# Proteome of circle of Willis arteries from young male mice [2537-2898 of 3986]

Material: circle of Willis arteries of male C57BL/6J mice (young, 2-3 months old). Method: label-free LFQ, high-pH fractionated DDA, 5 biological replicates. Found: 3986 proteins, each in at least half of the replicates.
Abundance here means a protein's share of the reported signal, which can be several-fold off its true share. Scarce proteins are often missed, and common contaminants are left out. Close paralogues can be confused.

| rank | gene | protein name | share (ppm) |
| --- | --- | --- | --- |
| 2537 | Lin7a | Protein lin-7 homolog A | 33 |
| 2538 | Acsf3 | Malonate--CoA ligase ACSF3, mitochondrial | 33 |
| 2539 | Spcs3 | Signal peptidase complex subunit 3 | 33 |
| 2540 | Gnpda1 | Glucosamine-6-phosphate deaminase 1 | 33 |
| 2541 | Smap2 | Stromal membrane-associated protein 2 | 33 |
| 2542 | Prkaa1 | 5'-AMP-activated protein kinase catalytic subunit alpha-1 | 33 |
| 2543 | Fcgrt | IgG receptor FcRn large subunit p51 | 33 |
| 2544 | Clpb | Mitochondrial disaggregase | 33 |
| 2545 | Rars2 | Probable arginine--tRNA ligase, mitochondrial | 33 |
| 2546 | Hsdl1 | Inactive hydroxysteroid dehydrogenase-like protein 1 | 33 |
| 2547 | Itgb5 | Integrin beta-5 | 33 |
| 2548 | Wbp2 | WW domain-binding protein 2 | 33 |
| 2549 | Nfu1 | NFU1 iron-sulfur cluster scaffold homolog, mitochondrial | 32 |
| 2550 | Cops8 | COP9 signalosome complex subunit 8 | 32 |
| 2551 | Slc33a1 | Acetyl-coenzyme A transporter 1 | 32 |
| 2552 | Rdh14 | Retinol dehydrogenase 14 | 32 |
| 2553 | Atl1 | Atlastin-1 | 32 |
| 2554 | Znf22 | Zinc finger protein 22 | 32 |
| 2555 | Rhot2 | Mitochondrial Rho GTPase 2 | 32 |
| 2556 | Ilvbl | 2-hydroxyacyl-CoA lyase 2 | 32 |
| 2557 | Ggps1 | Geranylgeranyl pyrophosphate synthase | 32 |
| 2558 | Plxnc1 | Plexin-C1 | 32 |
| 2559 | Sympk | Symplekin | 32 |
| 2560 | Osbp | Oxysterol-binding protein 1 | 32 |
| 2561 | Mcee | Methylmalonyl-CoA epimerase, mitochondrial | 32 |
| 2562 | Selenom | Selenoprotein M | 32 |
| 2563 | Eif4g3 | Eukaryotic translation initiation factor 4 gamma 3 | 32 |
| 2564 | Thsd4 | Thrombospondin type-1 domain-containing protein 4 | 32 |
| 2565 | Cetn2 | Centrin-2 | 32 |
| 2566 | Rab22a | Ras-related protein Rab-22A | 32 |
| 2567 | Gripap1 | GRIP1-associated protein 1 | 32 |
| 2568 | Stk24 | Serine/threonine-protein kinase 24 | 32 |
| 2569 | Diaph1 | Protein diaphanous homolog 1 | 32 |
| 2570 | P4ha1 | Prolyl 4-hydroxylase subunit alpha-1 | 32 |
| 2571 | Poglut3 | Protein O-glucosyltransferase 3 | 32 |
| 2572 | Smarcb1 | SWI/SNF-related matrix-associated actin-dependent regulator of chromatin subfamily B member 1 | 32 |
| 2573 | Igtp | Immunity-related GTPase family M protein 3 | 32 |
| 2574 | Gclc | Glutamate--cysteine ligase catalytic subunit | 32 |
| 2575 | Bcl2l1 | Bcl-2-like protein 1 | 32 |
| 2576 | Pdp1 | [Pyruvate dehydrogenase [acetyl-transferring]]-phosphatase 1, mitochondrial | 32 |
| 2577 | Dnajb6 | DnaJ homolog subfamily B member 6 | 32 |
| 2578 | Timm10 | Mitochondrial import inner membrane translocase subunit Tim10 | 32 |
| 2579 | Ndufaf3 | NADH dehydrogenase [ubiquinone] 1 alpha subcomplex assembly factor 3 | 32 |
| 2580 | Plbd2 | Putative phospholipase B-like 2 | 32 |
| 2581 | Slk | STE20-like serine/threonine-protein kinase | 32 |
| 2582 | Phldb1 | Pleckstrin homology-like domain family B member 1 | 31 |
| 2583 | Lrrfip2 | Leucine-rich repeat flightless-interacting protein 2 | 31 |
| 2584 | Ubfd1 | Ubiquitin domain-containing protein UBFD1 | 31 |
| 2585 | Setd7 | Histone-lysine N-methyltransferase SETD7 | 31 |
| 2586 | Tacc1 | Transforming acidic coiled-coil-containing protein 1 | 31 |
| 2587 | Prmt5 | Protein arginine N-methyltransferase 5 | 31 |
| 2588 | Rab9a | Ras-related protein Rab-9A | 31 |
| 2589 | Sec23ip | SEC23-interacting protein | 31 |
| 2590 | Mta2 | Metastasis-associated protein MTA2 | 31 |
| 2591 | Ncoa5 | Nuclear receptor coactivator 5 | 31 |
| 2592 | Nlgn2 | Neuroligin-2 | 31 |
| 2593 | Unc45a | Protein unc-45 homolog A | 31 |
| 2594 | Bpnt2 | Golgi-resident adenosine 3',5'-bisphosphate 3'-phosphatase | 31 |
| 2595 | Strn | Striatin | 31 |
| 2596 | Sdc4 | Syndecan-4 | 31 |
| 2597 | Csnk1a1 | Casein kinase I isoform alpha | 31 |
| 2598 | Faf1 | FAS-associated factor 1 | 31 |
| 2599 | Ampd2 | AMP deaminase 2 | 31 |
| 2600 | Emc7 | Endoplasmic reticulum membrane protein complex subunit 7 | 31 |
| 2601 | Sf3b5 | Splicing factor 3B subunit 5 | 31 |
| 2602 | Igkc | Immunoglobulin kappa constant | 31 |
| 2603 | Eno3 | Beta-enolase | 31 |
| 2604 | Caskin1 | Caskin-1 | 31 |
| 2605 | Bag6 | Large proline-rich protein BAG6 | 31 |
| 2606 | Specc1 | Cytospin-B | 31 |
| 2607 | Map2k6 | Dual specificity mitogen-activated protein kinase kinase 6 | 31 |
| 2608 | Hspa13 | Heat shock 70 kDa protein 13 | 31 |
| 2609 | Scg3 | Secretogranin-3 | 31 |
| 2610 | Wasf3 | Actin-binding protein WASF3 | 31 |
| 2611 | Mia3 | Transport and Golgi organization protein 1 homolog | 31 |
| 2612 | Aspa | Aspartoacylase | 31 |
| 2613 | Vti1a | Vesicle transport through interaction with t-SNAREs homolog 1A | 31 |
| 2614 | Eml1 | Echinoderm microtubule-associated protein-like 1 | 31 |
| 2615 | Gm2a | Ganglioside GM2 activator | 31 |
| 2616 | Ap3m1 | AP-3 complex subunit mu-1 | 31 |
| 2617 | Slc30a9 | Proton-coupled zinc antiporter SLC30A9, mitochondrial | 31 |
| 2618 | Tial1 | Nucleolysin TIAR | 31 |
| 2619 | Ppox | Protoporphyrinogen oxidase | 31 |
| 2620 | Mxra7 | Matrix-remodeling-associated protein 7 | 31 |
| 2621 | Stxbp6 | Syntaxin-binding protein 6 | 31 |
| 2622 | Qars1 | Glutamine--tRNA ligase | 31 |
| 2623 | Adck1 | AarF domain-containing protein kinase 1 | 31 |
| 2624 | Chchd2 | Coiled-coil-helix-coiled-coil-helix domain-containing protein 2 | 31 |
| 2625 | Sf1 | Splicing factor 1 | 30 |
| 2626 | Ampd3 | AMP deaminase 3 | 30 |
| 2627 | Fkbp10 | Peptidyl-prolyl cis-trans isomerase FKBP10 | 30 |
| 2628 | Stub1 | E3 ubiquitin-protein ligase CHIP | 30 |
| 2629 | Slc67a1 | Solute carrier family 22 member 18 | 30 |
| 2630 | Eif2a | Eukaryotic translation initiation factor 2A | 30 |
| 2631 | Wdr26 | WD repeat-containing protein 26 | 30 |
| 2632 | Acot11 | Acyl-coenzyme A thioesterase 11 | 30 |
| 2633 | Impdh2 | Inosine-5'-monophosphate dehydrogenase 2 | 30 |
| 2634 | Rbm15 | RNA-binding protein 15 | 30 |
| 2635 | Tsg101 | Tumor susceptibility gene 101 protein | 30 |
| 2636 | Nucb2 | Nucleobindin-2 | 30 |
| 2637 | Sos1 | Son of sevenless homolog 1 | 30 |
| 2638 | Sec11a | Signal peptidase complex catalytic subunit SEC11A | 30 |
| 2639 | Necab2 | N-terminal EF-hand calcium-binding protein 2 | 30 |
| 2640 | Sgsm1 | Small G protein signaling modulator 1 | 30 |
| 2641 | Smu1 | WD40 repeat-containing protein SMU1 | 30 |
| 2642 | Golm2 | Protein GOLM2 | 30 |
| 2643 | Elmo2 | Engulfment and cell motility protein 2 | 30 |
| 2644 | Cntnap2 | Contactin-associated protein-like 2 | 30 |
| 2645 | Ado | 2-aminoethanethiol dioxygenase | 30 |
| 2646 | Baz1b | Tyrosine-protein kinase BAZ1B | 30 |
| 2647 | Polr2e | DNA-directed RNA polymerases I, II, and III subunit RPABC1 | 30 |
| 2648 | Acad10 | Acyl-CoA dehydrogenase family member 10 | 30 |
| 2649 | Mpp2 | MAGUK p55 subfamily member 2 | 30 |
| 2650 | Slc12a4 | Solute carrier family 12 member 4 | 30 |
| 2651 | Htatsf1 | 17S U2 SnRNP complex component HTATSF1 | 30 |
| 2652 | Echdc1 | Ethylmalonyl-CoA decarboxylase | 30 |
| 2653 | Taco1 | Translational activator of cytochrome c oxidase 1 | 30 |
| 2654 | Ppic | Peptidyl-prolyl cis-trans isomerase C | 30 |
| 2655 | Clasp1 | CLIP-associating protein 1 | 30 |
| 2656 | Senp7 | Sentrin-specific protease 7 | 30 |
| 2657 | Ate1 | Arginyl-tRNA--protein transferase 1 | 30 |
| 2658 | Slc9a6 | Sodium/hydrogen exchanger 6 | 30 |
| 2659 | Luc7l3 | Luc7-like protein 3 | 30 |
| 2660 | Plcb3 | 1-phosphatidylinositol 4,5-bisphosphate phosphodiesterase beta-3 | 29 |
| 2661 | Nadk2 | NAD kinase 2, mitochondrial | 29 |
| 2662 | Grk2 | Beta-adrenergic receptor kinase 1 | 29 |
| 2663 | Cmtr1 | Cap-specific mRNA (nucleoside-2'-O-)-methyltransferase 1 | 29 |
| 2664 | Clcn2 | Chloride channel protein 2 | 29 |
| 2665 | Lman2l | VIP36-like protein | 29 |
| 2666 | Rpl38 | Large ribosomal subunit protein eL38 | 29 |
| 2667 | Supt16h | FACT complex subunit SPT16 | 29 |
| 2668 | Slc22a2 | Solute carrier family 22 member 2 | 29 |
| 2669 | Gfer | FAD-linked sulfhydryl oxidase ALR | 29 |
| 2670 | Sdr39u1 | Epimerase family protein SDR39U1 | 29 |
| 2671 | Gcat | 2-amino-3-ketobutyrate coenzyme A ligase, mitochondrial | 29 |
| 2672 | Tfrc | Transferrin receptor protein 1 | 29 |
| 2673 | Dctn5 | Dynactin subunit 5 | 29 |
| 2674 | Glyr1 | Cytokine-like nuclear factor N-PAC | 29 |
| 2675 | Rad21 | Double-strand-break repair protein rad21 homolog | 29 |
| 2676 | Igbp1 | Immunoglobulin-binding protein 1 | 29 |
| 2677 | Srm | Spermidine synthase | 29 |
| 2678 | Itgb2 | Integrin beta-2 | 29 |
| 2679 | Mrs2 | Magnesium transporter MRS2 homolog, mitochondrial | 29 |
| 2680 | Cd44 | CD44 antigen | 29 |
| 2681 | Trim2 | Tripartite motif-containing protein 2 | 29 |
| 2682 | Sphk1 | Sphingosine kinase 1 | 29 |
| 2683 | Flii | Protein flightless-1 homolog | 29 |
| 2684 | Npepl1 | Probable aminopeptidase NPEPL1 | 29 |
| 2685 | Tm9sf4 | Transmembrane 9 superfamily member 4 | 29 |
| 2686 | Irag1 | Inositol 1,4,5-triphosphate receptor associated 1 | 29 |
| 2687 | Cnpy4 | Protein canopy homolog 4 | 29 |
| 2688 | Selenof | Selenoprotein F | 29 |
| 2689 | Actn2 | Alpha-actinin-2 | 29 |
| 2690 | Smpd3 | Sphingomyelin phosphodiesterase 3 | 28 |
| 2691 | Rcc2 | Protein RCC2 | 28 |
| 2692 | Ptprn2 | Receptor-type tyrosine-protein phosphatase N2 | 28 |
| 2693 | Bcat1 | Branched-chain-amino-acid aminotransferase, cytosolic | 28 |
| 2694 | Gpx3 | Glutathione peroxidase 3 | 28 |
| 2695 | Stam | Signal transducing adapter molecule 1 | 28 |
| 2696 | Vamp7 | Vesicle-associated membrane protein 7 | 28 |
| 2697 | Sar1b | Small COPII coat GTPase SAR1B | 28 |
| 2698 | Ankfy1 | Rabankyrin-5 | 28 |
| 2699 | Prrc2c | Protein PRRC2C | 28 |
| 2700 | Cyria | CYFIP-related Rac1 interactor A | 28 |
| 2701 | Rae1 | mRNA export factor | 28 |
| 2702 | Sec61g | Protein transport protein Sec61 subunit gamma | 28 |
| 2703 | Nenf | Neudesin | 28 |
| 2704 | Abcd1 | ATP-binding cassette sub-family D member 1 | 28 |
| 2705 | Swap70 | Switch-associated protein 70 | 28 |
| 2706 | Tmco1 | Calcium load-activated calcium channel | 28 |
| 2707 | Slc25a46 | Mitochondrial outer membrane protein SLC25A46 | 28 |
| 2708 | Kcnj10 | ATP-sensitive inward rectifier potassium channel 10 | 28 |
| 2709 | Col15a1 | Collagen alpha-1(XV) chain | 28 |
| 2710 | Clcc1 | Chloride channel CLIC-like protein 1 | 28 |
| 2711 | Eps15 | Epidermal growth factor receptor substrate 15 | 28 |
| 2712 | H2-K1/H2-D1 | H-2 class I histocompatibility antigen, K-B alpha chain | 28 |
| 2713 | 2200002D01Rik | RIKEN cDNA 2200002D01 gene | 28 |
| 2714 | Uba5 | Ubiquitin-like modifier-activating enzyme 5 | 28 |
| 2715 | Isca1 | Iron-sulfur cluster assembly 1 homolog, mitochondrial | 28 |
| 2716 | Slc39a10 | Zinc transporter ZIP10 | 28 |
| 2717 | Ccdc51 | Mitochondrial potassium channel | 28 |
| 2718 | Mobp | Myelin-associated oligodendrocyte basic protein | 28 |
| 2719 | Fubp1 | Far upstream element-binding protein 1 | 28 |
| 2720 | Nln | Neurolysin, mitochondrial | 28 |
| 2721 | Cox17 | Cytochrome c oxidase copper chaperone | 28 |
| 2722 | Thsd7a | Thrombospondin type-1 domain-containing protein 7A | 28 |
| 2723 | Mri1 | Methylthioribose-1-phosphate isomerase | 28 |
| 2724 | Atl2 | Atlastin-2 | 28 |
| 2725 | Pitpnb | Phosphatidylinositol transfer protein beta isoform | 28 |
| 2726 | Gabra1 | Gamma-aminobutyric acid receptor subunit alpha-1 | 28 |
| 2727 | Me3 | NADP-dependent malic enzyme, mitochondrial | 28 |
| 2728 | Bag5 | BAG family molecular chaperone regulator 5 | 28 |
| 2729 | Tbc1d24 | TBC1 domain family member 24 | 28 |
| 2730 | Kif1a | Kinesin-like protein KIF1A | 28 |
| 2731 | Slc29a1 | Equilibrative nucleoside transporter 1 | 27 |
| 2732 | Emc3 | ER membrane protein complex subunit 3 | 27 |
| 2733 | Mcpt4 | Mast cell protease 4 | 27 |
| 2734 | Rftn2 | Raftlin-2 | 27 |
| 2735 | Acss1 | Acetyl-coenzyme A synthetase 2-like, mitochondrial | 27 |
| 2736 | Rdh13 | Retinol dehydrogenase 13 | 27 |
| 2737 | Sgip1 | SH3-containing GRB2-like protein 3-interacting protein 1 | 27 |
| 2738 | Gde1 | Glycerophosphodiester phosphodiesterase 1 | 27 |
| 2739 | Pcna | Proliferating cell nuclear antigen | 27 |
| 2740 | Ptges2 | Prostaglandin E synthase 2 | 27 |
| 2741 | Strn3 | Striatin-3 | 27 |
| 2742 | Ccar1 | Cell division cycle and apoptosis regulator protein 1 | 27 |
| 2743 | Fkbp9 | Peptidyl-prolyl cis-trans isomerase FKBP9 | 27 |
| 2744 | Mlf2 | Myeloid leukemia factor 2 | 27 |
| 2745 | Ndel1 | Nuclear distribution protein nudE-like 1 | 27 |
| 2746 | Gria1 | Glutamate receptor 1 | 27 |
| 2747 | Dlgap4 | Disks large-associated protein 4 | 27 |
| 2748 | Mark2 | Serine/threonine-protein kinase MARK2 | 27 |
| 2749 | Atp6ap1 | V-type proton ATPase subunit S1 | 27 |
| 2750 | Golgb1 | Golgin B1 | 27 |
| 2751 | Diras1 | GTP-binding protein Di-Ras1 | 27 |
| 2752 | Nptxr | Neuronal pentraxin receptor | 27 |
| 2753 | Dlg2 | Discs large MAGUK scaffold protein 2 | 27 |
| 2754 | Mtpap | Poly(A) RNA polymerase, mitochondrial | 27 |
| 2755 | Mmab | Corrinoid adenosyltransferase MMAB | 27 |
| 2756 | Gjb2 | Gap junction beta-2 protein | 27 |
| 2757 | Tap1 | Antigen peptide transporter 1 | 27 |
| 2758 | Elp2 | Elongator complex protein 2 | 27 |
| 2759 | Scai | Protein SCAI | 27 |
| 2760 | Golim4 | Golgi integral membrane protein 4 | 26 |
| 2761 | Man2c1 | Alpha-mannosidase 2C1 | 26 |
| 2762 | Trim25 | E3 ubiquitin/ISG15 ligase TRIM25 | 26 |
| 2763 | Vps33b | Vacuolar protein sorting-associated protein 33B | 26 |
| 2764 | Edc4 | Enhancer of mRNA-decapping protein 4 | 26 |
| 2765 | Son | Protein SON | 26 |
| 2766 | Plcl1 | Inactive phospholipase C-like protein 1 | 26 |
| 2767 | Plg | Plasminogen | 26 |
| 2768 | Phldb2 | Pleckstrin homology-like domain family B member 2 | 26 |
| 2769 | Gpc4 | Glypican-4 | 26 |
| 2770 | Mtres1 | Mitochondrial transcription rescue factor 1 | 26 |
| 2771 | Ube4a | Ubiquitin conjugation factor E4 A | 26 |
| 2772 | Ddx23 | Probable ATP-dependent RNA helicase DDX23 | 26 |
| 2773 | Bub3 | Mitotic checkpoint protein BUB3 | 26 |
| 2774 | Rap1gap2 | Rap1 GTPase-activating protein 2 | 26 |
| 2775 | Slc12a7 | Solute carrier family 12 member 7 | 26 |
| 2776 | Pde3a | cGMP-inhibited 3',5'-cyclic phosphodiesterase 3A | 26 |
| 2777 | Ppfibp1 | Liprin-beta-1 | 26 |
| 2778 | Mical1 | [F-actin]-monooxygenase MICAL1 | 26 |
| 2779 | Brox | BRO1 domain-containing protein BROX | 26 |
| 2780 | Vti1b | Vesicle transport through interaction with t-SNAREs homolog 1B | 26 |
| 2781 | Dst | Dystonin | 26 |
| 2782 | Camk1d | Calcium/calmodulin-dependent protein kinase type 1D | 26 |
| 2783 | Osbpl9 | Oxysterol-binding protein-related protein 9 | 26 |
| 2784 | Gpr158 | Metabotropic glycine receptor | 26 |
| 2785 | Spta1 | Spectrin alpha chain, erythrocytic 1 | 26 |
| 2786 | Dtymk | Thymidylate kinase | 26 |
| 2787 | Gfm1 | Elongation factor G, mitochondrial | 26 |
| 2788 | Adcy6 | Adenylate cyclase type 6 | 26 |
| 2789 | Ddx21 | Nucleolar RNA helicase 2 | 26 |
| 2790 | Habp4 | Intracellular hyaluronan-binding protein 4 | 26 |
| 2791 | Stat1 | Signal transducer and activator of transcription 1 | 26 |
| 2792 | Sdk1 | Protein sidekick-1 | 26 |
| 2793 | Dhx29 | ATP-dependent RNA helicase DHX29 | 26 |
| 2794 | Plcg1 | 1-phosphatidylinositol 4,5-bisphosphate phosphodiesterase gamma-1 | 26 |
| 2795 | Tmem143 | Transmembrane protein 143 | 26 |
| 2796 | Stat5a | Signal transducer and activator of transcription 5A | 26 |
| 2797 | Map7d2 | MAP7 domain-containing protein 2 | 26 |
| 2798 | Naalad2 | N-acetylated-alpha-linked acidic dipeptidase 2 | 26 |
| 2799 | Mad1l1 | Mitotic spindle assembly checkpoint protein MAD1 | 26 |
| 2800 | Rufy1 | RUN and FYVE domain-containing protein 1 | 26 |
| 2801 | Thnsl1 | Threonine synthase-like 1 | 26 |
| 2802 | Madd | MAP kinase-activating death domain protein | 26 |
| 2803 | Parp3 | Protein mono-ADP-ribosyltransferase PARP3 | 26 |
| 2804 | Snx9 | Sorting nexin-9 | 26 |
| 2805 | Pgam2 | Phosphoglycerate mutase 2 | 26 |
| 2806 | Gatm | Glycine amidinotransferase, mitochondrial | 26 |
| 2807 | Bmx | Cytoplasmic tyrosine-protein kinase BMX | 26 |
| 2808 | Plxnd1 | Plexin-D1 | 26 |
| 2809 | Postn | Periostin | 26 |
| 2810 | Myg1 | MYG1 exonuclease | 26 |
| 2811 | Eng | Endoglin | 25 |
| 2812 | Tra2a | Transformer-2 protein homolog alpha | 25 |
| 2813 | Cul1 | Cullin-1 | 25 |
| 2814 | Trappc5 | Trafficking protein particle complex subunit 5 | 25 |
| 2815 | Limch1 | LIM and calponin homology domains-containing protein 1 | 25 |
| 2816 | Parp1 | Poly [ADP-ribose] polymerase 1 | 25 |
| 2817 | Lamb1 | Laminin subunit beta-1 | 25 |
| 2818 | Acsl3 | Fatty acid CoA ligase Acsl3 | 25 |
| 2819 | Ano10 | Anoctamin-10 | 25 |
| 2820 | Pakap | Paralemmin A kinase anchor protein | 25 |
| 2821 | Gramd4 | GRAM domain-containing protein 4 | 25 |
| 2822 | Coch | Cochlin | 25 |
| 2823 | Vps4a | Vacuolar protein sorting-associated protein 4A | 25 |
| 2824 | Gpr108 | Protein GPR108 | 25 |
| 2825 | Ube2o | (E3-independent) E2 ubiquitin-conjugating enzyme UBE2O | 25 |
| 2826 | Ifit3 | Interferon-induced protein with tetratricopeptide repeats 3 | 25 |
| 2827 | Mat2b | Methionine adenosyltransferase 2 subunit beta | 25 |
| 2828 | Mark1 | Serine/threonine-protein kinase MARK1 | 25 |
| 2829 | Vac14 | Protein VAC14 homolog | 25 |
| 2830 | Chdh | Choline dehydrogenase, mitochondrial | 25 |
| 2831 | Mical3 | [F-actin]-monooxygenase MICAL3 | 25 |
| 2832 | Nbas | Neuroblastoma amplified sequence | 25 |
| 2833 | Exog | Nuclease EXOG, mitochondrial | 25 |
| 2834 | Ago1 | Protein argonaute-1 | 25 |
| 2835 | Rap2c | Ras-related protein Rap-2c | 25 |
| 2836 | Itih2 | Inter-alpha-trypsin inhibitor heavy chain H2 | 25 |
| 2837 | Pacsin3 | Protein kinase C and casein kinase II substrate protein 3 | 25 |
| 2838 | Nos1 | Nitric oxide synthase 1 | 25 |
| 2839 | Exoc7 | Exocyst complex component 7 | 25 |
| 2840 | Nolc1 | Nucleolar and coiled-body phosphoprotein 1 | 25 |
| 2841 | Slc38a2 | Sodium-coupled neutral amino acid symporter 2 | 25 |
| 2842 | Dnajc9 | DnaJ homolog subfamily C member 9 | 25 |
| 2843 | Mfap1b/Mfap1a | Microfibrillar-associated protein 1B | 25 |
| 2844 | Os9 | Protein OS-9 | 25 |
| 2845 | Itga10 | Integrin, alpha 10 | 25 |
| 2846 | Camk1 | Calcium/calmodulin-dependent protein kinase type 1 | 25 |
| 2847 | Npc1 | NPC intracellular cholesterol transporter 1 | 25 |
| 2848 | Hint3 | Adenosine 5'-monophosphoramidase HINT3 | 25 |
| 2849 | Nt5c2 | Cytosolic purine 5'-nucleotidase | 25 |
| 2850 | Triobp | TRIO and F-actin-binding protein | 25 |
| 2851 | Ppm1g | Protein phosphatase 1G | 25 |
| 2852 | Kif13b | Kinesin-like protein | 25 |
| 2853 | Srpk2 | SRSF protein kinase 2 | 25 |
| 2854 | Gbp9 | Guanylate-binding protein 9 | 25 |
| 2855 | Stk38l | Serine/threonine-protein kinase 38-like | 25 |
| 2856 | Gatd1 | Glutamine amidotransferase-like class 1 domain-containing protein 1 | 25 |
| 2857 | Arhgef12 | Rho guanine nucleotide exchange factor 12 | 25 |
| 2858 | Scara3 | Scavenger receptor class A member 3 | 25 |
| 2859 | Thyn1 | Thymocyte nuclear protein 1 | 25 |
| 2860 | Ylpm1 | YLP motif-containing protein 1 | 24 |
| 2861 | Nek9 | Serine/threonine-protein kinase Nek9 | 24 |
| 2862 | Vps13c | Intermembrane lipid transfer protein VPS13C | 24 |
| 2863 | Slc23a2 | Solute carrier family 23 member 2 | 24 |
| 2864 | Pfdn5 | Prefoldin subunit 5 | 24 |
| 2865 | Nudt2 | Bis(5'-nucleosyl)-tetraphosphatase [asymmetrical] | 24 |
| 2866 | C5 | Complement C5 | 24 |
| 2867 | Pitpnm2 | Membrane-associated phosphatidylinositol transfer protein 2 | 24 |
| 2868 | Agl | Glycogen debranching enzyme | 24 |
| 2869 | Ak4 | Adenylate kinase 4, mitochondrial | 24 |
| 2870 | Dnajc7 | DnaJ homolog subfamily C member 7 | 24 |
| 2871 | Btd | Biotinidase | 24 |
| 2872 | Lyn | Tyrosine-protein kinase Lyn | 24 |
| 2873 | Ptbp2 | Polypyrimidine tract-binding protein 2 | 24 |
| 2874 | Chtop | Chromatin target of PRMT1 protein | 24 |
| 2875 | Tspan31 | Tetraspanin-31 | 24 |
| 2876 | Ccdc22 | Coiled-coil domain-containing protein 22 | 24 |
| 2877 | Tgoln1/Tgoln2 | Trans-Golgi network integral membrane protein 1 | 24 |
| 2878 | H2-Ab1 | H-2 class II histocompatibility antigen, A beta chain | 24 |
| 2879 | Arl2 | ADP-ribosylation factor-like protein 2 | 24 |
| 2880 | Tbc1d10b | TBC1 domain family member 10B | 24 |
| 2881 | Dnajb1 | DnaJ homolog subfamily B member 1 | 24 |
| 2882 | Kit | Mast/stem cell growth factor receptor Kit | 24 |
| 2883 | Pbxip1 | Pre-B-cell leukemia transcription factor-interacting protein 1 | 24 |
| 2884 | Ptpn1 | Tyrosine-protein phosphatase non-receptor type 1 | 24 |
| 2885 | Snap23 | Synaptosomal-associated protein 23 | 24 |
| 2886 | Vps25 | Vacuolar protein-sorting-associated protein 25 | 24 |
| 2887 | Cyp27a1 | Sterol 26-hydroxylase, mitochondrial | 24 |
| 2888 | Homer1 | Homer protein homolog 1 | 24 |
| 2889 | Msrb2 | Methionine-R-sulfoxide reductase B2, mitochondrial | 24 |
| 2890 | Rnf214 | RING finger protein 214 | 24 |
| 2891 | Erlec1 | Endoplasmic reticulum lectin 1 | 24 |
| 2892 | Ptgs1 | Prostaglandin G/H synthase 1 | 24 |
| 2893 | Slc7a14 | Solute carrier family 7 member 14 | 24 |
| 2894 | Iars1 | Isoleucine--tRNA ligase, cytoplasmic | 24 |
| 2895 | Ppm1e | Protein phosphatase 1E | 24 |
| 2896 | Card19 | Caspase recruitment domain-containing protein 19 | 24 |
| 2897 | Nlrx1 | NLR family member X1 | 24 |
| 2898 | Timm23 | Mitochondrial import inner membrane translocase subunit Tim23 | 24 |